== OsJ_01438 – Carbohydrate-binding-like fold, Oryza sativa [A2ZS73] ==

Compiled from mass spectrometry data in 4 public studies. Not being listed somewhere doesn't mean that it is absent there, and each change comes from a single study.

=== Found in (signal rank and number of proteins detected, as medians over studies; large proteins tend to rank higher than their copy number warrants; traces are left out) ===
* cultured cells  no. 370 of 1900 (1 study)
* seed  no. 1300 of 6000 (1 study)
* leaf  no. 1500 of 7800 (3 studies, 620 to 6400)

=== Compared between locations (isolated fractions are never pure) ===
* Oryza sativa | seed vs leaf | 2-fold lower (n=3)